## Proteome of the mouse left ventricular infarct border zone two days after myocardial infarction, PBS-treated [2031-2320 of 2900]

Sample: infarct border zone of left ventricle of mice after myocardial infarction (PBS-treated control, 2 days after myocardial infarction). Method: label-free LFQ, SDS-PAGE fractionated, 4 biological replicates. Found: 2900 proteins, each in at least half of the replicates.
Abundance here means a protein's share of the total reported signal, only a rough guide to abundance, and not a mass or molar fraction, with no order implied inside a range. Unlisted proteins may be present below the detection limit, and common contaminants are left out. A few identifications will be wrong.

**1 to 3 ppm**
  Aars2
  Abcb1a/Abcb1b
  Abhd5
  Acly
  Acss2
  Adi1
  Ado
  Adprs
  Aga
  Aimp2
  Akap1
  Akr1e2
  Aldh1a7
  Aldob
  Anapc2
  Ankh
  Aox1
  Ap1g1
  Api5
  Aplp2
  Appl1
  Arcn1
  Arf6
  Arhgap1
  Arpc5
  Atl2
  Atxn10
  Bnip3
  Bola2
  Brox
  C6
  C8b
  Cacna1c
  Cacnb2
  Camk2g
  Card19
  Cbx1
  Ccdc127
  Cd200
  Cd38
  Cd99
  Cdh5
  Cdipt
  Cebpzos
  Cirbp
  Cisd3
  Cmc2
  Cmpk2
  Coa6
  Coasy
  Col1a2
  Col6a4
  Cope
  Copz1
  Coq8b
  Cpb2
  Cpne3
  Cpt1a
  Crp
  Csrp2
  Cul4a
  Cxadr
  Dad1
  Ddx17
  Ddx3y
  Denr
  Dhrs1
  Dnajc8
  Dpt
  Dtymk
  Ece1
  Edf1
  Efr3a
  Eif1ax/Eif1a
  Eif2s2
  Eif3g
  Eif6
  Elac2
  Emc7
  Emd
  Eng
  Enoph1
  Enpep
  Enpp4
  Epb41
  Erlin2
  Ewsr1
  Fasn
  Fbl
  Fdx2
  Fitm1
  Fitm2
  Fkbp2
  Fsd2
  G6pdx
  Gatc
  Gmppb
  Gnaq
  Gng5
  Gorasp2
  Gstt1
  Gtpbp1
  Hmcn1
  Hnrnpr
  Hnrnpul2
  Hsd11b1
  Hsdl1
  Iah1
  Icam2
  Igbp1
  Ighg2b
  Igtp
  Iigp1
  Impdh2
  Inmt
  Itga2b
  Itgb1bp2
  Klc2
  Klhl40
  Kpna2
  Lcmt1
  Lhpp
  Lims1
  Lipe
  Lman1
  Lmf2
  Lpcat3
  Lrp1
  Lrrc10
  Lrrc47
  Lsm4
  Lsm6
  Lsm8
  Lypla2
  Lyrm7
  Magoh/Magohb
  Manf
  Map2k1
  Mapkapk2
  Mcts1
  Mecp2
  Mfge8
  Mfn2
  Mmrn2
  Mob4
  Mri1
  Mrpl16
  Mrpl18
  Mrpl24
  Mrpl3
  Mrpl47
  Mrpl48
  Mrpl52
  Mrps10
  Mrps11
  Mrps18b
  Mrps25
  Mrps5
  Mtus2
  Mydgf
  Naa15
  Napg
  Nek9
  Nmt1
  Nrdc
  Nt5c3b
  Ntmt1
  Nudcd2
  Nudt12
  Nudt6
  Nudt9
  Numa1
  Ociad2
  Oma1
  Ostf1
  Pals2
  Pars2
  Pbxip1
  Pdcd6
  Pde2a
  Pdf
  Pdlim3
  Pecr
  Pfas
  Pfdn4
  Pgrmc1
  Phospho1
  Pi4ka
  Plbd1
  Pnkd
  Pnpla8
  Pon3
  Ppat
  Ppic
  Ppp1r12c
  Ppp2r5e
  Ppp6c
  Prkacb
  Prob1
  Prorsd1
  Prpf19
  Prps1
  Psmg1
  Ptms
  Pvr
  Qki
  Rab11a
  Rab8a
  Rabggtb
  Rangap1
  Rap2c
  Rasip1
  Rbbp4
  Rbbp9
  Rbm38/Rbm24
  Rbm8a
  Rbx1
  Rcc1
  Rcsd1
  Retreg1
  Rfk
  Rheb
  Rilp
  Rmdn3
  Rnls
  Rpia
  Rpl35a
  S100a16
  S100a4
  Selenof
  Selenoo
  Selenop
  Selenot
  Septin8
  Septin9
  Serpina6
  Serpinf1
  Sf1
  Sf3b5
  Sgta
  Sh3glb2
  Skic8
  Slc20a2
  Slc38a2
  Slc3a2
  Slirp
  Snrpb/Snrpn
  Snrpg
  Sod3
  Sqstm1
  Srp14
  Sspn
  Ssr1
  Stat5b
  Steap4
  Stx7
  Sun2
  Sync
  Szt2
  Tatdn1
  Tbca
  Tefm
  Tesc
  Thbd
  Thy1
  Timm17b
  Tjp1
  Tmco1
  Tmod3
  Tnfaip8
  Tpd52
  Trmt112
  Trmu
  Tsg101
  Ttll12
  Uba2
  Uba7
  Ube2i
  Ube3a
  Ubqln1
  Ubqln2
  Uchl5
  Ucp3
  Ufc1
  Uqcc3
  Wars2
  Wbp2
  Yars1
  Yme1l1
  Zbtb8os